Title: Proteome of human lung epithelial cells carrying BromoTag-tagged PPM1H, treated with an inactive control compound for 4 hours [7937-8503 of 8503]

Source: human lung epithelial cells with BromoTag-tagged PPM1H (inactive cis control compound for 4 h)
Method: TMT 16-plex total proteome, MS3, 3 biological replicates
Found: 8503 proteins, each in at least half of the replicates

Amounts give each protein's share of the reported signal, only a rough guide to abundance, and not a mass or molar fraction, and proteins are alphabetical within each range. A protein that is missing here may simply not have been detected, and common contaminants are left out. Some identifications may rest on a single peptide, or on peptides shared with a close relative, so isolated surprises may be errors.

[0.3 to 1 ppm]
ABHD17C
ACADL
ACVR1B
ADAM22
ADGRA3
AGTPBP1
AKIP1
ALPK1
AMMECR1L
AMOTL1
ANKH
ANKRD49
AP5B1
AP5Z1
APBA2
APBB1
APEX2
APOBEC3F
ASB13
ASB14
ASB3
ASH1L
ATF6B
ATG14
ATG4A
ATP13A2
ATP1A4
ATP2A3
BBC3
BCL9
BICRA
BORCS8
C14orf119
C16orf74
C1orf53
C1S
CARD10
CARD6
CASD1
CASP8AP2
CBLB
CCDC80
CENATAC
CEP128
CEP152
CEP57
CFAP65
CHST11
CHST7
CKLF
CLEC2B
CLIC3
CLSPN
CNTLN
COL7A1
COX10
CPA6
CPQ
CREB3L4
CREB5
CRMP1
CRPPA
CST4
CTSF
CTSV
CXXC5
CYP4V2
DCAF4L1
DDX60
DENND5A
DEPDC5
DGKH
DNAAF11
DNAJC22
DOK1
DOLK
DOLPP1
DOT1L
DPH3
DPYSL4
DUSP19
EEF1AKMT2
EFCAB14
EFCAB7
ELF4
EME1
ESCO1
ETAA1
EVL
EYA4
F13A1
FAM135A
FAM185A
FAM193B
FAM199X
FAM222B
FAN1
FANCB
FANCL
FBXL19
FBXL3
FBXO9
FEM1A
FEM1C
FGFR1
FGFRL1
FKBP1B
FLYWCH1
FMOD
FNIP1
FOXO1
FOXO3
FOXO3B
FRMD4B
FRMD5
GAB2
GAL3ST1
GALNT13
GALNT3
GAREM1
GGT7
GLI2
GLIS3
GLMP
GPATCH2L
GPR75
GPSM2
H1-6
HAPSTR1
HASPIN
HECW2
HEMK1
HLA-G
HOMEZ
HOXC9
HRG
HS6ST1
IFIT3
IFT70A
IKZF5
IL13RA1
INO80D
IQCH
JAM3
JMJD7
JPH1
KAT6B
KATNIP
KCNK5
KDM4C
KLF3
KLHDC3
KLHL25
KLHL8
KMT5B
L1CAM
LAMC2
LCORL
LIPT2
LONRF2
LOXL2
LPAR1
LRMDA
LSM10
LTBP1
LTBP4
LYSMD1
LYZ
MAGEA2
MAML3
MAP3K6
MAPDA
MCAM
MCOLN1
MEX3C
MFSD14B
MICB
MICU3
MIGA2
MINK1
MLH3
MMADHC
MMS22L
MROH1
MSANTD4
MST1
MT-ND3
MTCL3
MUC16
MVB12B
MYBL2
NAT8L
NBR1
NCKAP5L
NCR3LG1
NDOR1
NDST1
NDUFA4L2
NDUFC1
NEK2
NETO2
NFATC1
NFIL3
NFKBIE
NFKBIL1
NIPA2
NOMO1
NR1D2
NR1H2
NSUN6
NUS1
NXPE3
OPHN1
OPN3
OSBPL6
OSCP1
OXLD1
PANK1
PAQR7
PCDHA5
PCGF1
PDE3B
PDE7B
PDK4
PEX7
PGGHG
PGLYRP2
PHC1
PIGW
PIP5K1C
PKIB
PLCE1
PLEKHM2
PLSCR4
PLVAP
PNMA1
POLR1H
PPP1R14C
PPP1R15B
PPP2R3B
PPP2R3C
PPRC1
PRKD3
PRPF40B
PRR3
PRRG1
PSEN2
PSMB8
PTK7
PTPN18
PTPRS
Uncharacterized protein DKFZp434B061 (Q9UF83)
RAB20
RAB28
RAB39B
RAB3IL1
RAB6B
RAD51B
RARRES1
RASA3
RBBP8
RBM23
RCN3
REST
RFWD3
RHBDF1
RINL
RLF
RNF115
RNF146
RNF149
RNF166
RNF187
RNF19A
RPUSD1
RUNX1
RUSC2
S100A8
SCAI
SCLT1
SCN9A
SDHD
SENP2
SEPSECS
SERINC5
SESN1
SETD5
SFR1
SGCB
SH3TC1
SHISA5
SHROOM1
SIDT2
SIK1B
SIX5
SLAIN1
SLC22A5
SLC23A1
SLC25A25
SLC2A13
SLC35C2
SLC35D2
SLC38A9
SLC41A2
SLC8A1
SLCO3A1
SLX4
SLX4IP
SMIM19
SMIM27
SMUG1
SNAPC1
SNAPC4
SNRK
SNX25
SNX29
SOX9
SP140L
SPDEF
SPIDR
SPRYD3
SPSB2
SPSB3
SREBF2
SRF
SRPX
SRRD
STARD13
STK17B
SYBU
SYTL2
TAF13
TAF1A
TAF1B
TANGO2
TBX3
TCEA2
TCEAL9
TDG
TIFA
TIGD2
TLNRD1
TM7SF3
TMC7
TMEM104
TMEM128
TMEM164
TMEM184A
TMEM260
TMEM37
TMEM62
TNK2
TOPORS
TOR2A
TPGS1
TPST2
TRIM16L
TRMO
TRMT10B
TSTD2
TTC31
TTMP
TUBE1
TULP3
UCK1
UMAD1
UPK3B
USP1
UVSSA
VWA1
WASH6P
WBP4
WDFY2
WDR17
WDR19
WHR1
WNT7B
WSCD2
WWP1
XYLT2
YEATS2
ZBTB40
ZBTB41
ZBTB44
ZCCHC2
ZDBF2
ZDHHC14
ZFAT
ZFP36
ZFP64
ZFYVE26
ZMYM1
ZNF133
ZNF16
ZNF174
ZNF236
ZNF248
ZNF292
ZNF335
ZNF496
ZNF516
ZNF552
ZNF566
ZNF623
ZNF646
ZNF689
ZNF783
ZNG1C
ZNHIT1
ZSCAN12
ZSCAN26
ZSCAN31

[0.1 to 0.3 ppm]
ACAP3
ANKRD13C
ANO8
ASXL1
AZGP1
BACE2
BCL6
C1orf226
C22orf39
C9orf152
CABLES1
CAMK2N1
CCDC71
CCDC85B
CCNI
CCSAP
CEP164
CEP170P1
CNK3/IPCEF1
CNTRL
CRY2
CRYAB
DBNDD1
DEPDC1
DMBT1
DTNA
DUSP1
ERICH3
ERN1
FBXW8
GADD45B
GAS8
GATA6
GIMAP5
GPRC5B
GPSM1
GRTP1
GYG2
HOMER2
INSIG2
IQCE
KIAA0040
KMT5C
LIN37
LZTS3
MDM2
METTL25
MITF
MT-CO1
MTBP
MXRA7
MYSM1
NBPF9
NPNT
NR2C1
NR2F1
NRSN2
PALB2
PCBP4
PERP
PIP4P2
PKIG
PTX4
RAD51D
RASSF10
RGS12
RIPK4
RNFT2
RPS6KC1
SATB2
SLC25A29
SLC39A9
SLC9A2
SRGN
STS
TAB3
TIMP2
TMEM120B
TMEM242
TNFSF9
TPCN2
TRAK1
TRIM35
TTLL5
TUBAL3
USP37
WDR72
YDJC
ZBTB24
ZC3H3
ZNF273
ZNF276
ZNF605
ZNF654
ZNF764
ZXDC

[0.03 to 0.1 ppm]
ACOT2
ADAT2
ADCY7
APLF
ARHGDIB
ARL5A
AXIN1
BICRAL
BTNL2
CBX2
CD68
CDC6
CENPW
CLDN14
CYP4F2
DOC2A
EIF1B
FRAS1
GLIPR1
GON7
HFE
HSP90AA4P
HYDIN
IFRD1
ITPR2
KCT2
KLHDC7A
LCA5
LRRK2
LSM11
MACROD2
MAD2L1BP
MAP1A
MAPK6
MED21
MKNK2
MON1A
MTF1
PAIP2B
PPIC
PRR14
QPCT
REPS2
RGPD1
RNLS
RYR1
SEMA4C
SUCO
TRIM7
TRIM8
TUBB1
TYMP
VNN2
VWA5B2
ZNF107
ZNF557
ZNF630
ZNF718

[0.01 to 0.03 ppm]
TRDC